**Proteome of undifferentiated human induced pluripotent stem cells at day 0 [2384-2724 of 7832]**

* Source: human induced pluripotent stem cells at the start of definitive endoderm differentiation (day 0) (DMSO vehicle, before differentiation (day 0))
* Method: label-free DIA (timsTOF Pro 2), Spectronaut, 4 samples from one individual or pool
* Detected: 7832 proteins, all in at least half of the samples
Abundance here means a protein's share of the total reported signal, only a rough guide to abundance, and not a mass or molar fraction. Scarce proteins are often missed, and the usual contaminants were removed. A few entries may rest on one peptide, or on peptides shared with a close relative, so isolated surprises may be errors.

| rank | gene | description | share (ppm) |
| --- | --- | --- | --- |
| 2384 | CUL2 | Cullin-2 | 71 |
| 2385 | PGP | Glycerol-3-phosphate phosphatase | 71 |
| 2386 | LPCAT1 | Lysophosphatidylcholine acyltransferase 1 | 71 |
| 2387 | ATXN2 | Ataxin-2 | 71 |
| 2388 | NUCB1 | Nucleobindin-1 | 71 |
| 2389 | PTPN11 | Tyrosine-protein phosphatase non-receptor type 11 | 71 |
| 2390 | PCCA | Propionyl-CoA carboxylase alpha chain, mitochondrial | 71 |
| 2391 | IFT27 | Intraflagellar transport protein 27 homolog | 71 |
| 2392 | SERPINB8 | Serpin B8 | 71 |
| 2393 | CCDC15 | Coiled-coil domain-containing protein 15 | 71 |
| 2394 | MRPS34 | Small ribosomal subunit protein mS34 | 71 |
| 2395 | C15orf40 | UPF0235 protein C15orf40 | 71 |
| 2396 | RABIF | Guanine nucleotide exchange factor MSS4 | 71 |
| 2397 | UBR5 | E3 ubiquitin-protein ligase UBR5 | 71 |
| 2398 | NDUFB4 | NADH dehydrogenase [ubiquinone] 1 beta subcomplex subunit 4 | 71 |
| 2399 | NUDT1 | Oxidized purine nucleoside triphosphate hydrolase | 70 |
| 2400 | CA14 | Carbonic anhydrase 14 | 70 |
| 2401 | LEMD3 | Inner nuclear membrane protein Man1 | 70 |
| 2402 | SPTLC2 | Serine palmitoyltransferase 2 | 70 |
| 2403 | LAMTOR2 | Ragulator complex protein LAMTOR2 | 70 |
| 2404 | PTBP3 | Polypyrimidine tract-binding protein 3 | 70 |
| 2405 | DIABLO | Diablo IAP-binding mitochondrial protein | 70 |
| 2406 | RDH13 | Retinol dehydrogenase 13 | 70 |
| 2407 | CBL | E3 ubiquitin-protein ligase CBL | 70 |
| 2408 | POP1 | Ribonucleases P/MRP protein subunit POP1 | 70 |
| 2409 | ARRB1 | Beta-arrestin-1 | 70 |
| 2410 | GEMIN4 | Gem-associated protein 4 | 70 |
| 2411 | ARID2 | AT-rich interactive domain-containing protein 2 | 70 |
| 2412 | ATP6V0A1 | V-type proton ATPase 116 kDa subunit a 1 | 70 |
| 2413 | SKIC2 | Superkiller complex protein 2 | 70 |
| 2414 | MYO1E | Unconventional myosin-Ie | 70 |
| 2415 | UQCRQ | Cytochrome b-c1 complex subunit 8 | 70 |
| 2416 | COL20A1 | Collagen alpha-1(XX) chain | 70 |
| 2417 | CPS1 | Carbamoyl-phosphate synthase [ammonia], mitochondrial | 70 |
| 2418 | MACF1 | Microtubule-actin cross-linking factor 1, isoforms 1/2/3/4/5 | 70 |
| 2419 | ASPSCR1 | Tether containing UBX domain for GLUT4 | 70 |
| 2420 | MIX23 | Protein MIX23 | 70 |
| 2421 | NFU1 | NFU1 iron-sulfur cluster scaffold homolog, mitochondrial | 70 |
| 2422 | PARD3 | Partitioning defective 3 homolog | 70 |
| 2423 | PMPCA | Mitochondrial-processing peptidase subunit alpha | 70 |
| 2424 | DPM1 | Dolichol-phosphate mannosyltransferase subunit 1 | 70 |
| 2425 | RRAGA | Ras-related GTP-binding protein A | 70 |
| 2426 | MRPS35 | Small ribosomal subunit protein mS35 | 70 |
| 2427 | MAPK9 | Mitogen-activated protein kinase 9 | 70 |
| 2428 | AHNAK | Neuroblast differentiation-associated protein AHNAK | 70 |
| 2429 | PFDN1 | Prefoldin subunit 1 | 70 |
| 2430 | SHC1 | SHC-transforming protein 1 | 70 |
| 2431 | RALB | Ras-related protein Ral-B | 70 |
| 2432 | FMC1 | Protein FMC1 homolog | 70 |
| 2433 | MIA3 | Transport and Golgi organization protein 1 homolog | 70 |
| 2434 | SLC25A12 | Electrogenic aspartate/glutamate antiporter SLC25A12, mitochondrial | 70 |
| 2435 | NSL1 | Kinetochore-associated protein NSL1 homolog | 70 |
| 2436 | MORF4L2 | Mortality factor 4-like protein 2 | 69 |
| 2437 | RAB3GAP2 | Rab3 GTPase-activating protein non-catalytic subunit | 69 |
| 2438 | UBE2A | Ubiquitin-conjugating enzyme E2 A | 69 |
| 2439 | RSPH6A | Radial spoke head protein 6 homolog A | 69 |
| 2440 | ERGIC3 | Endoplasmic reticulum-Golgi intermediate compartment protein 3 | 69 |
| 2441 | CTSZ | Cathepsin Z | 69 |
| 2442 | GLA | Alpha-galactosidase A | 69 |
| 2443 | EIF3J | Eukaryotic translation initiation factor 3 subunit J | 69 |
| 2444 | RNASEH1 | Ribonuclease H1 | 69 |
| 2445 | ANK3 | Ankyrin-3 | 69 |
| 2446 | COL18A1 | Collagen alpha-1(XVIII) chain | 69 |
| 2447 | SFXN2 | Sideroflexin-2 | 69 |
| 2448 | CFAP20 | Cilia- and flagella-associated protein 20 | 69 |
| 2449 | RBM28 | RNA-binding protein 28 | 69 |
| 2450 | IDH3B | Isocitrate dehydrogenase [NAD] subunit beta, mitochondrial | 69 |
| 2451 | MRPL46 | Large ribosomal subunit protein mL46 | 69 |
| 2452 | PSME4 | Proteasome activator complex subunit 4 | 69 |
| 2453 | PARN | Poly(A)-specific ribonuclease PARN | 69 |
| 2454 | UPF3B | Regulator of nonsense transcripts 3B | 69 |
| 2455 | UCK2 | Uridine-cytidine kinase 2 | 69 |
| 2456 | ENY2 | Transcription and mRNA export factor ENY2 | 69 |
| 2457 | LRP1 | Prolow-density lipoprotein receptor-related protein 1 | 69 |
| 2458 | OXCT1 | Succinyl-CoA:3-ketoacid coenzyme A transferase 1, mitochondrial | 69 |
| 2459 | FIBP | Acidic fibroblast growth factor intracellular-binding protein | 69 |
| 2460 | PSMB7 | Proteasome subunit beta type-7 | 69 |
| 2461 | NCAPH | Condensin complex subunit 2 | 68 |
| 2462 | ICOSLG | ICOS ligand | 68 |
| 2463 | GNS | N-acetylglucosamine-6-sulfatase | 68 |
| 2464 | MAP2K2 | Dual specificity mitogen-activated protein kinase kinase 2 | 68 |
| 2465 | ABI2 | Abl interactor 2 | 68 |
| 2466 | SMAD2 | Mothers against decapentaplegic homolog 2 | 68 |
| 2467 | DHRS7 | Dehydrogenase/reductase SDR family member 7 | 68 |
| 2468 | UTP20 | Small subunit processome component 20 homolog | 68 |
| 2469 | TMEM167A | Protein kish-A | 68 |
| 2470 | PSMD9 | 26S proteasome non-ATPase regulatory subunit 9 | 68 |
| 2471 | SNAPC4 | snRNA-activating protein complex subunit 4 | 68 |
| 2472 | TMA7 | Translation machinery-associated protein 7 | 68 |
| 2473 | ORC3 | Origin recognition complex subunit 3 | 68 |
| 2474 | NEDD4L | E3 ubiquitin-protein ligase NEDD4-like | 68 |
| 2475 | MORC3 | MORC family CW-type zinc finger protein 3 | 68 |
| 2476 | CELF2 | CUGBP Elav-like family member 2 | 68 |
| 2477 | ROR1 | Inactive tyrosine-protein kinase transmembrane receptor ROR1 | 68 |
| 2478 | SHFL | Shiftless antiviral inhibitor of ribosomal frameshifting protein | 68 |
| 2479 | CXCL12 | Stromal cell-derived factor 1 | 68 |
| 2480 | FKBP5 | Peptidyl-prolyl cis-trans isomerase FKBP5 | 68 |
| 2481 | NUDT10 | Diphosphoinositol polyphosphate phosphohydrolase 3-alpha | 68 |
| 2482 | BIN1 | Myc box-dependent-interacting protein 1 | 68 |
| 2483 | GCLM | Glutamate--cysteine ligase regulatory subunit | 68 |
| 2484 | PPFIA1 | Liprin-alpha-1 | 68 |
| 2485 | PIPOX | Peroxisomal sarcosine oxidase | 68 |
| 2486 | AK1 | Adenylate kinase isoenzyme 1 | 68 |
| 2487 | SOX2 | Transcription factor SOX-2 | 68 |
| 2488 | ITGA6 | Integrin alpha-6 | 68 |
| 2489 | SYNGR1 | Synaptogyrin-1 | 68 |
| 2490 | CTBP1 | C-terminal-binding protein 1 | 68 |
| 2491 | EMC3 | ER membrane protein complex subunit 3 | 68 |
| 2492 | FGFR4 | Fibroblast growth factor receptor 4 | 68 |
| 2493 | DPF2 | Zinc finger protein ubi-d4 | 68 |
| 2494 | NUDT16L1 | Tudor-interacting repair regulator protein | 67 |
| 2495 | RBPJ | Recombining binding protein suppressor of hairless | 67 |
| 2496 | CBX1 | Chromobox protein homolog 1 | 67 |
| 2497 | SLC25A35 | Solute carrier family 25 member 35 | 67 |
| 2498 | RBM12B | RNA-binding protein 12B | 67 |
| 2499 | GNA11 | Guanine nucleotide-binding protein subunit alpha-11 | 67 |
| 2500 | MAP1S | Microtubule-associated protein 1S | 67 |
| 2501 | APIP | Methylthioribulose-1-phosphate dehydratase | 67 |
| 2502 | PARG | Poly(ADP-ribose) glycohydrolase | 67 |
| 2503 | MRPL24 | Large ribosomal subunit protein uL24m | 67 |
| 2504 | SFN | 14-3-3 protein sigma | 67 |
| 2505 | RNF126 | E3 ubiquitin-protein ligase RNF126 | 67 |
| 2506 | CTU2 | Cytoplasmic tRNA 2-thiolation protein 2 | 67 |
| 2507 | FXR2 | RNA-binding protein FXR2 | 67 |
| 2508 | LUZP1 | Leucine zipper protein 1 | 67 |
| 2509 | ANKFY1 | Rabankyrin-5 | 67 |
| 2510 | METAP2 | Methionine aminopeptidase 2 | 67 |
| 2511 | MYO1C | Unconventional myosin-Ic | 67 |
| 2512 | PWP1 | Periodic tryptophan protein 1 homolog | 67 |
| 2513 | MRPS6 | Small ribosomal subunit protein bS6m | 67 |
| 2514 | TBC1D24 | TBC1 domain family member 24 | 67 |
| 2515 | TRIM22 | E3 ubiquitin-protein ligase TRIM22 | 67 |
| 2516 | USP48 | Ubiquitin carboxyl-terminal hydrolase 48 | 67 |
| 2517 | CPPED1 | Serine/threonine-protein phosphatase CPPED1 | 67 |
| 2518 | CNOT7 | CCR4-NOT transcription complex subunit 7 | 66 |
| 2519 | PLB1 | Phospholipase B1, membrane-associated | 66 |
| 2520 | CSRP1 | Cysteine and glycine-rich protein 1 | 66 |
| 2521 | CFAP47 | Cilia- and flagella-associated protein 47 | 66 |
| 2522 | KIFC1 | Kinesin-like protein KIFC1 | 66 |
| 2523 | ZFAND1 | AN1-type zinc finger protein 1 | 66 |
| 2524 | PRKAG1 | 5'-AMP-activated protein kinase subunit gamma-1 | 66 |
| 2525 | IGSF8 | Immunoglobulin superfamily member 8 | 66 |
| 2526 | RAD23A | UV excision repair protein RAD23 homolog A | 66 |
| 2527 | ATP2B1 | Plasma membrane calcium-transporting ATPase 1 | 66 |
| 2528 | ALG11 | GDP-Man:Man(3)GlcNAc(2)-PP-Dol alpha-1,2-mannosyltransferase | 66 |
| 2529 | NCDN | Neurochondrin | 66 |
| 2530 | RBFOX2 | RNA binding protein fox-1 homolog 2 | 66 |
| 2531 | AGTRAP | Type-1 angiotensin II receptor-associated protein | 66 |
| 2532 | RMDN1 | Regulator of microtubule dynamics protein 1 | 66 |
| 2533 | FN1 | Fibronectin | 66 |
| 2534 | MRPL54 | Large ribosomal subunit protein mL54 | 66 |
| 2535 | ANKS1A | Ankyrin repeat and SAM domain-containing protein 1A | 66 |
| 2536 | ATOX1 | Copper transport protein ATOX1 | 66 |
| 2537 | RBM8A | RNA-binding protein 8A | 66 |
| 2538 | VTA1 | Vacuolar protein sorting-associated protein VTA1 homolog | 66 |
| 2539 | ANKS1B | Ankyrin repeat and sterile alpha motif domain-containing protein 1B | 66 |
| 2540 | TDRP | Testis development-related protein | 66 |
| 2541 | RNF113A | E3 ubiquitin-protein ligase RNF113A | 66 |
| 2542 | TRIP12 | E3 ubiquitin-protein ligase TRIP12 | 66 |
| 2543 | UTP3 | Something about silencing protein 10 | 66 |
| 2544 | SMARCAD1 | SWI/SNF-related matrix-associated actin-dependent regulator of chromatin subfamily A containing DEAD/H box 1 | 66 |
| 2545 | AK5 | Adenylate kinase isoenzyme 5 | 66 |
| 2546 | UBQLN2 | Ubiquilin-2 | 66 |
| 2547 | GADD45GIP1 | Large ribosomal subunit protein mL64 | 66 |
| 2548 | SENP3 | Sentrin-specific protease 3 | 66 |
| 2549 | CSNK1A1 | Casein kinase I isoform alpha | 66 |
| 2550 | LAMP2 | Lysosome-associated membrane glycoprotein 2 | 66 |
| 2551 | PLRG1 | Pleiotropic regulator 1 | 66 |
| 2552 | MAP1A | Microtubule-associated protein 1A | 66 |
| 2553 | BPNT1 | 3'(2'),5'-bisphosphate nucleotidase 1 | 66 |
| 2554 | LTV1 | Protein LTV1 homolog | 66 |
| 2555 | TBC1D17 | TBC1 domain family member 17 | 65 |
| 2556 | SYNE2 | Nesprin-2 | 65 |
| 2557 | PCDH1 | Protocadherin-1 | 65 |
| 2558 | KIFBP | KIF-binding protein | 65 |
| 2559 | GSTZ1 | Maleylacetoacetate isomerase | 65 |
| 2560 | SMAD1 | Mothers against decapentaplegic homolog 1 | 65 |
| 2561 | AK3 | GTP:AMP phosphotransferase AK3, mitochondrial | 65 |
| 2562 | ALG8 | Dolichyl pyrophosphate Glc1Man9GlcNAc2 alpha-1,3-glucosyltransferase | 65 |
| 2563 | TMTC3 | Protein O-mannosyl-transferase TMTC3 | 65 |
| 2564 | PTRH2 | Peptidyl-tRNA hydrolase 2, mitochondrial | 65 |
| 2565 | PNPT1 | Polyribonucleotide nucleotidyltransferase 1, mitochondrial | 65 |
| 2566 | RAB3A | Ras-related protein Rab-3A | 65 |
| 2567 | USP47 | Ubiquitin carboxyl-terminal hydrolase 47 | 65 |
| 2568 | CHMP1B | Charged multivesicular body protein 1b | 65 |
| 2569 | TCF25 | Ribosome quality control complex subunit TCF25 | 65 |
| 2570 | SNX9 | Sorting nexin-9 | 65 |
| 2571 | MAP2K7 | Dual specificity mitogen-activated protein kinase kinase 7 | 65 |
| 2572 | YJU2 | Splicing factor YJU2 | 65 |
| 2573 | TRIP13 | Pachytene checkpoint protein 2 homolog | 65 |
| 2574 | CCDC83 | Coiled-coil domain-containing protein 83 | 65 |
| 2575 | AFG2A | ATPase family gene 2 protein homolog A | 65 |
| 2576 | PRKACA | cAMP-dependent protein kinase catalytic subunit alpha | 65 |
| 2577 | POLR3F | DNA-directed RNA polymerase III subunit RPC6 | 65 |
| 2578 | NQO2 | Ribosyldihydronicotinamide dehydrogenase [quinone] | 65 |
| 2579 | OXSR1 | Serine/threonine-protein kinase OSR1 | 65 |
| 2580 | KNTC1 | Kinetochore-associated protein 1 | 65 |
| 2581 | PLBD1 | Phospholipase B-like 1 | 65 |
| 2582 | DDX31 | ATP-dependent DNA helicase DDX31 | 65 |
| 2583 | STX4 | Syntaxin-4 | 65 |
| 2584 | SBDS | Ribosome maturation protein SBDS | 65 |
| 2585 | RIC8A | Chaperone Ric-8A | 65 |
| 2586 | NUDT2 | Bis(5'-nucleosyl)-tetraphosphatase [asymmetrical] | 65 |
| 2587 | SPRYD4 | SPRY domain-containing protein 4 | 65 |
| 2588 | SPINT2 | Kunitz-type protease inhibitor 2 | 65 |
| 2589 | DCTN5 | Dynactin subunit 5 | 65 |
| 2590 | MSMO1 | Methylsterol monooxygenase 1 | 65 |
| 2591 | HMOX1 | Heme oxygenase 1 | 65 |
| 2592 | ZFPL1 | Zinc finger protein-like 1 | 65 |
| 2593 | TCERG1 | Transcription elongation regulator 1 | 64 |
| 2594 | BPTF | Nucleosome-remodeling factor subunit BPTF | 64 |
| 2595 | RBM34 | RNA-binding protein 34 | 64 |
| 2596 | PARP2 | Poly [ADP-ribose] polymerase 2 | 64 |
| 2597 | CDC34 | Ubiquitin-conjugating enzyme E2 R1 | 64 |
| 2598 | CXorf38 | Uncharacterized protein CXorf38 | 64 |
| 2599 | GALNT1 | Polypeptide N-acetylgalactosaminyltransferase 1 | 64 |
| 2600 | CLTB | Clathrin light chain B | 64 |
| 2601 | CIRBP | Cold-inducible RNA-binding protein | 64 |
| 2602 | AP3D1 | AP-3 complex subunit delta-1 | 64 |
| 2603 | BCL7B | B-cell CLL/lymphoma 7 protein family member B | 64 |
| 2604 | RER1 | Protein RER1 | 64 |
| 2605 | ADO | 2-aminoethanethiol dioxygenase | 64 |
| 2606 | CYB5A | Cytochrome b5 | 64 |
| 2607 | TBC1D13 | TBC1 domain family member 13 | 64 |
| 2608 | RBM26 | RNA-binding protein 26 | 64 |
| 2609 | SEC16A | Protein transport protein Sec16A | 64 |
| 2610 | SETMAR | Histone-lysine N-methyltransferase SETMAR | 64 |
| 2611 | SMPD4 | Sphingomyelin phosphodiesterase 4 | 64 |
| 2612 | THOC7 | THO complex subunit 7 | 64 |
| 2613 | BRD8 | Bromodomain-containing protein 8 | 64 |
| 2614 | TRAF2 | TNF receptor-associated factor 2 | 64 |
| 2615 | NRP2 | Neuropilin-2 | 64 |
| 2616 | PRIM1 | DNA primase small subunit | 64 |
| 2617 | WDR4 | tRNA (guanine-N(7)-)-methyltransferase non-catalytic subunit WDR4 | 64 |
| 2618 | PMVK | Phosphomevalonate kinase | 64 |
| 2619 | SAP18 | Histone deacetylase complex subunit SAP18 | 64 |
| 2620 | PDPR | Pyruvate dehydrogenase phosphatase regulatory subunit, mitochondrial | 64 |
| 2621 | RNF20 | E3 ubiquitin-protein ligase BRE1A | 64 |
| 2622 | NELFE | Negative elongation factor E | 64 |
| 2623 | GSN | Gelsolin | 64 |
| 2624 | CGGBP1 | CGG triplet repeat-binding protein 1 | 64 |
| 2625 | TECR | Very-long-chain enoyl-CoA reductase | 64 |
| 2626 | DDX19B | ATP-dependent RNA helicase DDX19B | 64 |
| 2627 | TMED2 | Transmembrane emp24 domain-containing protein 2 | 64 |
| 2628 | CHEK1 | Serine/threonine-protein kinase Chk1 | 64 |
| 2629 | MRPL4 | Large ribosomal subunit protein uL4m | 64 |
| 2630 | PRPF38A | Pre-mRNA-splicing factor 38A | 64 |
| 2631 | MAPKAPK2 | MAP kinase-activated protein kinase 2 | 64 |
| 2632 | DHX38 | Pre-mRNA-splicing factor ATP-dependent RNA helicase PRP16 | 64 |
| 2633 | OSBPL8 | Oxysterol-binding protein-related protein 8 | 64 |
| 2634 | DUSP3 | Dual specificity protein phosphatase 3 | 64 |
| 2635 | ISOC2 | Isochorismatase domain-containing protein 2 | 64 |
| 2636 | BABAM1 | BRISC and BRCA1-A complex member 1 | 63 |
| 2637 | UCHL5 | Ubiquitin carboxyl-terminal hydrolase isozyme L5 | 63 |
| 2638 | NAA50 | N-alpha-acetyltransferase 50 | 63 |
| 2639 | NLE1 | Notchless protein homolog 1 | 63 |
| 2640 | ZFYVE19 | Abscission/NoCut checkpoint regulator | 63 |
| 2641 | PTGR1 | Prostaglandin reductase 1 | 63 |
| 2642 | EMC4 | ER membrane protein complex subunit 4 | 63 |
| 2643 | LYN | Tyrosine-protein kinase Lyn | 63 |
| 2644 | SH3GLB1 | Endophilin-B1 | 63 |
| 2645 | RAD23B | UV excision repair protein RAD23 homolog B | 63 |
| 2646 | ARL3 | ADP-ribosylation factor-like protein 3 | 63 |
| 2647 | RPP30 | Ribonuclease P protein subunit p30 | 63 |
| 2648 | SUMF2 | Inactive C-alpha-formylglycine-generating enzyme 2 | 63 |
| 2649 | ZNF654 | Zinc finger protein 654 | 63 |
| 2650 | GGH | Gamma-glutamyl hydrolase | 63 |
| 2651 | RNF2 | E3 ubiquitin-protein ligase RING2 | 63 |
| 2652 | MCRIP1 | Mapk-regulated corepressor-interacting protein 1 | 63 |
| 2653 | CORO2A | Coronin-2A | 63 |
| 2654 | NDUFB11 | NADH dehydrogenase [ubiquinone] 1 beta subcomplex subunit 11, mitochondrial | 63 |
| 2655 | IGBP1 | Immunoglobulin-binding protein 1 | 63 |
| 2656 | TAPBP | Tapasin | 63 |
| 2657 | FAHD2A | Oxaloacetate tautomerase FAHD2A, mitochondrial | 63 |
| 2658 | MRPL10 | Large ribosomal subunit protein uL10m | 63 |
| 2659 | CCDC6 | Coiled-coil domain-containing protein 6 | 63 |
| 2660 | SNX12 | Sorting nexin-12 | 63 |
| 2661 | PTP4A2 | Protein tyrosine phosphatase type IVA 2 | 63 |
| 2662 | NDC80 | Kinetochore protein NDC80 homolog | 63 |
| 2663 | TMEM126A | Transmembrane protein 126A | 63 |
| 2664 | NDUFS8 | NADH dehydrogenase [ubiquinone] iron-sulfur protein 8, mitochondrial | 63 |
| 2665 | SDE2 | Splicing regulator SDE2 | 63 |
| 2666 | RAB6B | Ras-related protein Rab-6B | 63 |
| 2667 | MPP2 | MAGUK p55 subfamily member 2 | 63 |
| 2668 | ATP6V1D | V-type proton ATPase subunit D | 63 |
| 2669 | SAP30BP | SAP30-binding protein | 63 |
| 2670 | RHOC | Rho-related GTP-binding protein RhoC | 63 |
| 2671 | ZFP36L1 | mRNA decay activator protein ZFP36L1 | 63 |
| 2672 | URB2 | Unhealthy ribosome biogenesis protein 2 homolog | 63 |
| 2673 | RFC3 | Replication factor C subunit 3 | 63 |
| 2674 | RFT1 | Man(5)GlcNAc(2)-PP-dolichol translocation protein RFT1 | 63 |
| 2675 | PKN1 | Serine/threonine-protein kinase N1 | 63 |
| 2676 | BROX | BRO1 domain-containing protein BROX | 63 |
| 2677 | KIF22 | Kinesin-like protein KIF22 | 63 |
| 2678 | OXNAD1 | Oxidoreductase NAD-binding domain-containing protein 1 | 62 |
| 2679 | ECHDC3 | Enoyl-CoA hydratase domain-containing protein 3, mitochondrial | 62 |
| 2680 | AGA | N(4)-(beta-N-acetylglucosaminyl)-L-asparaginase | 62 |
| 2681 | POLR2L | DNA-directed RNA polymerases I, II, and III subunit RPABC5 | 62 |
| 2682 | PIN4 | Peptidyl-prolyl cis-trans isomerase NIMA-interacting 4 | 62 |
| 2683 | UPF2 | Regulator of nonsense transcripts 2 | 62 |
| 2684 | LMCD1 | LIM and cysteine-rich domains protein 1 | 62 |
| 2685 | NDC1 | Nucleoporin NDC1 | 62 |
| 2686 | MVD | Diphosphomevalonate decarboxylase | 62 |
| 2687 | GMPPB | Mannose-1-phosphate guanylyltransferase catalytic subunit beta | 62 |
| 2688 | TCEAL4 | Transcription elongation factor A protein-like 4 | 62 |
| 2689 | PTPN23 | Tyrosine-protein phosphatase non-receptor type 23 | 62 |
| 2690 | FSTL1 | Follistatin-related protein 1 | 62 |
| 2691 | POLE | DNA polymerase epsilon catalytic subunit A | 62 |
| 2692 | ENDOG | Endonuclease G, mitochondrial | 62 |
| 2693 | ANXA4 | Annexin A4 | 62 |
| 2694 | PALLD | Palladin | 62 |
| 2695 | KNOP1 | Lysine-rich nucleolar protein 1 | 62 |
| 2696 | MAPK14 | Mitogen-activated protein kinase 14 | 62 |
| 2697 | MRPS21 | Small ribosomal subunit protein bS21m | 62 |
| 2698 | EXOSC7 | Exosome complex component RRP42 | 62 |
| 2699 | CLPP | ATP-dependent Clp protease proteolytic subunit, mitochondrial | 62 |
| 2700 | ASL | Argininosuccinate lyase | 62 |
| 2701 | POLR1E | DNA-directed RNA polymerase I subunit RPA49 | 62 |
| 2702 | UBE2G1 | Ubiquitin-conjugating enzyme E2 G1 | 62 |
| 2703 | FAM133B/FAM133A | Protein FAM133B | 62 |
| 2704 | RAP1GDS1 | Rap1 GTPase-GDP dissociation stimulator 1 | 62 |
| 2705 | LSR | Lipolysis-stimulated lipoprotein receptor | 62 |
| 2706 | TBL1XR1 | F-box-like/WD repeat-containing protein TBL1XR1 | 62 |
| 2707 | STAT2 | Signal transducer and activator of transcription 2 | 62 |
| 2708 | KIN | DNA/RNA-binding protein KIN17 | 62 |
| 2709 | PSMB1 | Proteasome subunit beta type-1 | 62 |
| 2710 | TXLNG | Gamma-taxilin | 62 |
| 2711 | PAPSS2 | Bifunctional 3'-phosphoadenosine 5'-phosphosulfate synthase 2 | 62 |
| 2712 | SLC25A19 | Mitochondrial thiamine pyrophosphate carrier | 62 |
| 2713 | DCTPP1 | dCTP pyrophosphatase 1 | 62 |
| 2714 | NPC1 | NPC intracellular cholesterol transporter 1 | 62 |
| 2715 | POLR2C | DNA-directed RNA polymerase II subunit RPB3 | 62 |
| 2716 | SHANK2 | SH3 and multiple ankyrin repeat domains protein 2 | 61 |
| 2717 | SH3GL3 | Endophilin-A3 | 61 |
| 2718 | EPN1 | Epsin-1 | 61 |
| 2719 | USP19 | Ubiquitin carboxyl-terminal hydrolase 19 | 61 |
| 2720 | UBAC2 | Ubiquitin-associated domain-containing protein 2 | 61 |
| 2721 | HINT2 | Adenosine 5'-monophosphoramidase HINT2 | 61 |
| 2722 | CHPF | Chondroitin sulfate synthase 2 | 61 |
| 2723 | C11orf54 | Ester hydrolase C11orf54 | 61 |
| 2724 | ITGAV | Integrin alpha-V | 61 |